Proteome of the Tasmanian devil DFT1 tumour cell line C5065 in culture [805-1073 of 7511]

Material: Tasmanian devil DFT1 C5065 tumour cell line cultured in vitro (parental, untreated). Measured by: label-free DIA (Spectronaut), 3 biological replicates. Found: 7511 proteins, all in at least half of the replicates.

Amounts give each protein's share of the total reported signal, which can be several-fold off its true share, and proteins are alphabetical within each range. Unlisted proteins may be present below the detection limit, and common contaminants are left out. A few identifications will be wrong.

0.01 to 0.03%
A0A7N4NRU5 (Ras homolog family member C); A0A7N4PM80 (PWWP domain-containing protein); ABCE1 (ATP binding cassette subfamily E member 1) [G3W798]; ABCF1 (ATP binding cassette subfamily F member 1) [G3VVT0]; ACAD9 (Uncharacterized protein) [G3WZF2]; ACLY (ATP-citrate synthase) [A0A7N4PBV0]; ACOT7 (Acyl-CoA thioesterase 7) [A0A7N4PH54]; ACP2 (Acid phosphatase 2, lysosomal) [A0A7N4P298]; ACTL6A (Actin like 6A) [G3WY20]; ACTR1A (Actin related protein 1A) [A0A7N4UZD5]; ADAM10 (ADAM metallopeptidase domain 10) [A0A7N4NG47]; ADD1 (Adducin 1) [G3WDV8]; AHCY (Adenosylhomocysteinase) [A0A7N4NRT2]; AK3 (GTP:AMP phosphotransferase AK3, mitochondrial) [A0A7N4NTC5]; ANP32E (Acidic leucine-rich nuclear phosphoprotein 32 family member) [A0A7N4P6A3]; ANXA4 (Annexin) [G3WNV2]; AP1B1 (Adaptor related protein complex 1 subunit beta 1) [A0A7N4PQ96]; AP1G1 (AP-1 complex subunit gamma) [G3WYA1]; AP2A2 (AP-2 complex subunit alpha) [G3VAH3]; APEX1 (DNA-(apurinic or apyrimidinic site) endonuclease) [G3WKB7]; API5 (Apoptosis inhibitor 5) [G3X3R9]; APOO (MICOS complex subunit) [A0A7N4NXN2]; ARL8B (ADP ribosylation factor like GTPase 8B) [A0A7N4V1A4].
ATP5ME (ATP synthase subunit e, mitochondrial) [A0A7N4NYF2]; ATP6V0A1 (V-type proton ATPase subunit a) [A0A7N4P702]; ATP6V1B2 (Vacuolar proton pump subunit B) [G3WA14]; ATP8 (ATP synthase protein 8) [G1FKC2]; BAG6 (BCL2-associated athanogene 6) [A0A7N4P777]; BLMH (Bleomycin hydrolase) [A0A7N4P2K7]; CACYBP (Calcyclin-binding protein) [A0A7N4NU10]; CAP2 (Adenylyl cyclase-associated protein) [G3WUQ2]; CAPG (Capping actin protein, gelsolin like) [G3VPM8]; CAPN2 (Calpain 2) [A0A7N4PZY0]; CAPRIN1 (Cell cycle associated protein 1) [A0A7N4NJX6]; CARS1 (cysteine--tRNA ligase) [A0A7N4NG96]; CCAR2 (Cell cycle and apoptosis regulator 2) [G3X2S2]; CD9 (Tetraspanin) [G3WL51]; CDC37 (Hsp90 co-chaperone Cdc37) [A0A7N4PV22]; CHD4 (DNA helicase) [A0A7N4P7G9]; CIAPIN1 (Anamorsin) [A0A7N4NSJ3]; COLGALT1 (Collagen beta(1-O)galactosyltransferase 1) [G3WFV2]; COPE (Coatomer subunit epsilon) [A0A7N4PVN0]; CPNE3 (Copine 3) [G3VWY6]; CRMP1 (Collapsin response mediator protein 1) [A0A7N4P601]; CSNK2A1 (Protein kinase domain-containing protein) [G3VX45]; CSNK2B (Casein kinase II subunit beta) [A0A7N4NV50].
CTBP2 (C-terminal binding protein 2) [A0A7N4P478]; CTBS (Chitobiase) [G3WYQ2]; CTPS1 (CTP synthase) [G3VX48]; CUTA (CutA divalent cation tolerance homolog) [G3VH61]; CYRIB (CYFIP related Rac1 interactor B) [A0A7N4P3V5]; DCTN1 (Dynactin subunit 1) [A0A7N4NKZ9]; DDX18 (ATP-dependent RNA helicase) [G3X3E5]; DDX23 (RNA helicase) [G3VWM6]; DDX50 (RNA helicase) [G3VTN3]; DDX54 (RNA helicase) [G3WSM7]; DECR1 (2,4-dienoyl-CoA reductase 1) [G3VKX6]; DECR2 (Peroxisomal 2,4-dienoyl-CoA reductase [(3E)-enoyl-CoA-producing]) [A0A7N4PQG1]; DNAJA2 (DnaJ heat shock protein family (Hsp40) member A2) [A0A7N4PTC8]; DNAJA3 (DnaJ heat shock protein family (Hsp40) member A3) [A0A7N4NG52]; DNAJB11 (J domain-containing protein) [G3W8U9]; DNM1L (Dynamin 1 like) [G3VK25]; DPM1 (Dolichol-phosphate mannosyltransferase subunit 1) [A0A7N4PZX0]; DYNC1LI2 (Dynein light intermediate chain) [G3VN53]; ECI1 (Enoyl-CoA delta isomerase 1) [G3VIT1]; EEF1B2 (Elongation factor 1-beta) [A0A7N4NMF3]; EFHD2 (EF-hand domain family member D2) [A0A7N4V3P8]; EIF1B (SUI1 domain-containing protein) [A0A7N4V023]; EIF2A (Eukaryotic translation initiation factor 2A) [A0A7N4PKF5].
EIF2S3 (protein-synthesizing GTPase) [G3VYK9]; ELAVL3 (ELAV-like protein) [A0A7N4PWE9]; EMC1 (ER membrane protein complex subunit 1) [G3W3B1]; EPG5 (Ectopic P-granules 5 autophagy tethering factor) [A0A7N4PYG9]; FARSA (phenylalanine--tRNA ligase) [G3WQG8]; FERMT2 (FERM domain containing kindlin 2) [A0A7N4NI85]; FXR1 (RNA-binding protein FXR1) [A0A7N4PGE9]; FXR2 (FMR1 autosomal homolog 2) [G3WSR1]; G3BP1 (G3BP stress granule assembly factor 1) [G3W2K2]; GCDH (Glutaryl-CoA dehydrogenase) [G3WR30]; GCLM (GCS light chain) [G3VR55]; GLOD4 (Glyoxalase domain containing 4) [G3WE18]; GNB1 (G protein subunit beta 1) [G3WGB1]; GNPDA1 (Glucosamine-6-phosphate isomerase) [G3WIU8]; GNPNAT1 (Glucosamine 6-phosphate N-acetyltransferase) [A0A7N4PR51]; GPC1 (Glypican 1) [A0A7N4V7G9]; GPD1L (Glycerol-3-phosphate dehydrogenase) [A0A7N4P239]; GPM6B (Glycoprotein M6B) [A0A7N4PQ57]; GPX4 (Glutathione peroxidase) [G3WAH0]; GRPEL1 (GrpE protein homolog) [A0A7N4PVP2]; GTF2I (General transcription factor IIi) [A0A7N4NKR1]; HARS1 (Histidine--tRNA ligase, cytoplasmic) [A0A7N4Q0E6]; HDGFL2 (PWWP domain-containing protein) [G3VGL5].
HDLBP (High density lipoprotein binding protein) [G3WGJ6]; HIBCH (3-hydroxyisobutyryl-CoA hydrolase) [G3WP61]; HM13 (Histocompatibility minor 13) [A0A7N4PFK3]; HNRNPA0 (RRM domain-containing protein) [A0A7N4NZZ4]; HP1BP3 (Heterochromatin protein 1 binding protein 3) [A0A7N4NWR2]; HRAS (HRas proto-oncogene, GTPase) [A0A7N4UXA9]; HSD17B10 (Hydroxysteroid 17-beta dehydrogenase 10) [G3VUF1]; HSD17B12 (Hydroxysteroid 17-beta dehydrogenase 12) [A0A7N4PH81]; HSD17B4 (Hydroxysteroid 17-beta dehydrogenase 4) [G3VS44]; IDH3B (Isocitrate dehydrogenase) [A0A7N4NNT6]; IDH3G (Isocitrate dehydrogenase) [G3VDI2]; IGSF8 (Immunoglobulin superfamily member 8) [G3W7B4]; INPP5K (phosphoinositide 5-phosphatase) [A0A7N4PFP6]; IPO5 (Importin 5) [A0A7N4V027]; IQGAP2 (IQ motif containing GTPase activating protein 2) [G3VDN5]; ITGA5 (Integrin subunit alpha 5) [G3WC24]; ITM2B (Integral membrane protein 2) [A0A7N4P3E9]; JPT1 (Jupiter microtubule associated homolog 1) [A0A7N4NST8]; KARS1 (Lysine--tRNA ligase) [G3VEC0]; KPNA6 (Importin subunit alpha) [G3VZX6]; KRT14 (IF rod domain-containing protein) [G3VZP3]; KRT8 (Keratin 8) [G3VJ06]; LAMC1 (Laminin subunit gamma 1) [G3W8T2].
LANCL1 (LanC like 1) [A0A7N4PSS3]; LMAN1 (Lectin, mannose binding 1) [G3WF80]; LOC100916907 (von Willebrand factor A domain containing 5A) [A0A7N4PMY3]; LOC100919222 (Aldehyde dehydrogenase domain-containing protein) [G3WEY5]; LOC100920732 (Ribosomal protein L39) [A0A7N4PFJ2]; LOC100920969 (Carbonyl reductase (NADPH)) [G3W3S2]; LOC100923174 (Heat shock protein family A (Hsp70) member 1 like) [A0A7N4V5H2]; LOC100923960 (Complement C4 gamma chain) [A0A7N4PES7]; LOC100925560 (5'-nucleotidase domain containing 2) [G3VFL2]; LOC100927168 (Histone H3) [A0A7N4PNG9]; LOC100928872 (Prealbumin-like fold domain-containing protein) [A0A7N4UXT7]; LOC100932742 (Protein FAM50A) [A0A7N4PA83]; LOC100932812 (IF rod domain-containing protein) [G3WQ04]; LOC100933051 (Protein kinase domain-containing protein) [A0A7N4Q0B5]; LOC100934572 (RNA helicase) [A0A7N4PTP8]; LOC100935108 (Acyl-CoA dehydrogenase family member 11) [G3VZI7]; LOC100935198 (DnaJ heat shock protein family (Hsp40) member A1) [G3WGD1]; LOC105751110 (U1 small nuclear ribonucleoprotein C) [A0A7N4PZ02]; LONP1 (Lon protease homolog, mitochondrial) [G3WK87]; LPCAT3 (Lysophosphatidylcholine acyltransferase 3) [G3WVA2]; LRP1 (LDL receptor related protein 1) [G3VZB4]; LSM14A (LSM14A mRNA processing body assembly factor) [A0A7N4V0G4]; LSS (Terpene cyclase/mutase family member) [G3VPR6].
LYPLA1 (palmitoyl-protein hydrolase) [A0A7N4PZI2]; M6PR (Mannose-6-phosphate receptor, cation dependent) [A0A7N4PMC8]; MARS1 (Methionine--tRNA ligase, cytoplasmic) [A0A7N4PRU3]; MARVELD1 (MARVEL domain containing 1) [A0A7N4NJ19]; MAT2B (Methionine adenosyltransferase 2 subunit beta) [A0A7N4NK77]; MCM2 (DNA replication licensing factor MCM2) [G3W5H9]; MCM3 (DNA replication licensing factor MCM3) [G3WGL3]; MCM6 (DNA replication licensing factor MCM6) [G3VB39]; MCM7 (DNA replication licensing factor MCM7) [A0A7N4NGC3]; MIEN1 (Migration and invasion enhancer 1) [A0A7N4NW21]; MMUT (Methylmalonyl-CoA mutase, mitochondrial) [A0A7N4PSG3]; MRPS23 (Mitochondrial ribosomal protein S23) [G3VWQ9]; MSH2 (DNA mismatch repair protein) [G3VBH0]; MTPN (Myotrophin) [A0A7N4Q099]; MTSS1 (MTSS I-BAR domain containing 1) [A0A7N4NZC8]; MYH10 (Myosin heavy chain 10) [A0A7N4NUB5]; MYOF (Myoferlin) [A0A7N4P9G3]; NANS (AFP-like domain-containing protein) [G3VFQ7]; NAP1L4 (Nucleosome assembly protein 1 like 4) [G3VF39]; NAPA (NSF attachment protein alpha) [A0A7N4NQK1]; NEK9 (NIMA related kinase 9) [A0A7N4PQW2]; NIPSNAP2 (NIPSNAP domain-containing protein) [A0A7N4PRR1]; NOC2L (Nucleolar complex protein 2 homolog) [A0A7N4PL90].
NOLC1 (Nucleolar and coiled-body phosphoprotein 1) [A0A7N4NW33]; NPTN (Neuroplastin) [A0A7N4NZM7]; NSUN2 (tRNA (cytosine(34)-C(5))-methyltransferase) [G3WBW8]; NUCB2 (EF-hand domain-containing protein) [A0A7N4PFG8]; NUP205 (Nucleoporin 205) [G3WNP3]; OTUB1 (ubiquitinyl hydrolase 1) [A0A7N4V3Z1]; PABPC4 (Polyadenylate-binding protein) [A0A7N4PXU5]; PABPN1 (Poly(A) binding protein nuclear 1) [A0A7N4PFS0]; PAPSS1 (3'-phosphoadenosine 5'-phosphosulfate synthase 1) [G3W5D5]; PCK2 (phosphoenolpyruvate carboxykinase (GTP)) [A0A7N4PRF7]; PDCD11 (Programmed cell death 11) [G3X1K0]; PDCD6IP (BRO1 domain-containing protein) [G3VD27]; PDGFRB (receptor protein-tyrosine kinase) [G3WXF6]; PFAS (phosphoribosylformylglycinamidine synthase) [G3WG54]; PLD3 (Phospholipase D family member 3) [G3VES0]; PLIN3 (Perilipin) [A0A7N4PA51]; PMPCA (Uncharacterized protein) [G3VZ76]; PNPT1 (polyribonucleotide nucleotidyltransferase) [A0A7N4PBW7]; PPME1 (Protein phosphatase methylesterase 1) [A0A7N4P3W0]; PPOX (Protoporphyrinogen oxidase) [A0A7N4NH69]; PPP1CB (Serine/threonine-protein phosphatase) [G3W4V3]; PPP1R1B (Protein phosphatase 1 regulatory inhibitor subunit 1B) [G3WRV1]; PPP3CB (Serine/threonine-protein phosphatase) [A0A7N4V5F4].
PRKRA (Protein activator of interferon induced protein kinase EIF2AK2) [G3W824]; PRPF19 (Pre-mRNA-processing factor 19) [G3W6C3]; PRX (Periaxin) [A0A7N4P9B9]; PSMD1 (26S proteasome non-ATPase regulatory subunit 1) [A0A7N4PTJ7]; PSMD10 (Proteasome 26S subunit, non-ATPase 10) [G3WJM0]; PSMD13 (Proteasome 26S subunit, non-ATPase 13) [A0A7N4V4H7]; PSMD2 (26S proteasome non-ATPase regulatory subunit 2) [G3VT70]; PSMD5 (26S proteasome non-ATPase regulatory subunit 5) [G3WXX1]; PSMD6 (Proteasome 26S subunit, non-ATPase 6) [G3WGB8]; PUF60 (Poly(U)-binding-splicing factor PUF60) [G3VWX1]; QKI (KH domain-containing RNA-binding protein QKI) [G3WMF1]; RAB13 (RAB13, member RAS oncogene family) [A0A7N4P3I7]; RAB14 (Ras-related protein Rab-14) [G3WZY8]; RAB18 (Ras-related protein Rab-18) [A0A7N4PM01]; RAD23A (RAD23 homolog A, nucleotide excision repair protein) [A0A7N4PQT9]; RBBP9 (RB binding protein 9, serine hydrolase) [A0A7N4UY14]; RBM8A (RNA-binding protein 8A) [G3X2V4]; RHOT1 (Mitochondrial Rho GTPase) [A0A7N4NLJ8]; RNH1 (Ribonuclease inhibitor) [A0A7N4V273]; RNPEP (Arginyl aminopeptidase) [G3WDA9]; ROMO1 (Reactive oxygen species modulator 1) [A0A7N4NH59]; RPA1 (Replication protein A subunit) [G3W199]; RPL32 (Ribosomal protein L32) [G3WHS6].
RPL7L1 (Ribosomal protein L7 like 1) [G3WCG7]; RPS15 (40S ribosomal protein S15) [A0A7N4NHQ4]; RPS17 (Small ribosomal subunit protein eS17) [G3WM06]; RRP12 (Ribosomal RNA processing 12 homolog) [A0A7N4V2J4]; RTRAF (RNA transcription, translation and transport factor protein) [A0A7N4PRE9]; SAE1 (SUMO1 activating enzyme subunit 1) [A0A7N4NRL7]; SCCPDH (Saccharopine dehydrogenase (putative)) [A0A7N4PDD3]; SCO1 (Synthesis of cytochrome C oxidase 1) [A0A7N4PGP2]; SCPEP1 (Carboxypeptidase) [A0A7N4P6I3]; SDHB (Succinate dehydrogenase [ubiquinone] iron-sulfur subunit, mitochondrial) [G3W0L9]; SEC31A (SEC31 homolog A, COPII coat complex component) [A0A7N4NRT4]; SEC61A2 (SEC61 translocon subunit alpha 2) [G3W5D3]; SEC61G (Protein transport protein Sec61 subunit gamma) [G3WGP8]; SETD1A (SET domain containing 1A, histone lysine methyltransferase) [A0A7N4NNA9]; SF1 (Splicing factor 1) [A0A7N4V150]; SF3A3 (Splicing factor 3a subunit 3) [A0A7N4V7H1]; SF3B2 (SAP domain-containing protein) [A0A7N4NL32]; SLC25A12 (Solute carrier family 25 member 12) [G3WS12]; SLC25A13 (Solute carrier family 25 member 13) [G3VZH0]; SMARCA5 (SWI/SNF related, matrix associated, actin dependent regulator of chromatin, subfamily a, member 5) [G3W2X4]; SMARCC1 (SWI/SNF related, matrix associated, actin dependent regulator of chromatin subfamily c member 1) [G3VCU6]; SMCHD1 (Structural maintenance of chromosomes flexible hinge domain containing 1) [G3VI46]; SMPD2 (sphingomyelin phosphodiesterase) [A0A7N4P6W7].
SNRPA (U1 small nuclear ribonucleoprotein A) [G3VM00]; SNRPF (Sm protein F) [G3WG39]; SNX12 (PX domain-containing protein) [A0A7N4PTE1]; SNX2 (Sorting nexin-2) [A0A7N4Q1B4]; SSR4 (Translocon-associated protein subunit delta) [G3VGK4]; STT3B (dolichyl-diphosphooligosaccharide--protein glycotransferase) [G3WSH6]; STX7 (Syntaxin 7) [G3WNI0]; TARDBP (TAR DNA-binding protein 43) [A0A7N4V0Z2]; TCEA1 (Transcription elongation factor) [A0A7N4NXV8]; TCERG1 (Transcription elongation regulator 1) [A0A7N4NLA8]; TECR (very-long-chain enoyl-CoA reductase) [G3VD98]; TFCP2 (Grh/CP2 DB domain-containing protein) [A0A7N4PIU0]; TIMM13 (Tim10-like domain-containing protein) [A0A7N4NNL6]; TMEM131L (Transmembrane 131 like) [G3W0G3]; TNC (Tenascin C) [A0A7N4NXP8]; TNIK (TRAF2 and NCK interacting kinase) [G3WC40]; TOMM20 (Translocase of outer mitochondrial membrane 20) [A0A7N4V737]; TPR (Nucleoprotein TPR) [G3WRH1]; TSPO (Translocator protein) [A0A7N4V2X3]; TUBA8 (Tubulin alpha chain) [G3WFK2]; TUBB2A (Tubulin beta chain) [A0A7N4NKR5]; UBA2 (SUMO-activating enzyme subunit 2) [G3VHX6]; UBE2E2 (Ubiquitin conjugating enzyme E2 E2) [A0A7N4NRS6].
UBE2V2 (Ubiquitin conjugating enzyme E2 V2) [A0A7N4NTP8]; UBL4A (Ubiquitin-like protein 4A) [A0A7N4P9G1]; UCKL1 (Uridine-cytidine kinase) [G3WXS6]; UFL1 (E3 UFM1-protein ligase 1) [G3WQV2]; UGDH (UDP-glucose 6-dehydrogenase) [G3VJZ7]; UPF1 (UPF1 RNA helicase and ATPase) [A0A7N4P5D4]; USP39 (ubiquitinyl hydrolase 1) [A0A7N4NYD5]; VAMP3 (V-SNARE coiled-coil homology domain-containing protein) [A0A7N4V827]; VKORC1 (vitamin-K-epoxide reductase (warfarin-sensitive)) [A0A7N4V029]; VPS26A (VPS26, retromer complex component A) [G3VI74]; VPS4A (vesicle-fusing ATPase) [A0A7N4NGT8]; VPS4B (vesicle-fusing ATPase) [G3X047]; XPO1 (Exportin 1) [A0A7N4P1V0]; XRCC5 (X-ray repair cross complementing 5) [G3WPC3]; ZMPSTE24 (CAAX prenyl protease) [G3VVZ6]; ZWILCH (Protein zwilch) [A0A7N4PJ11].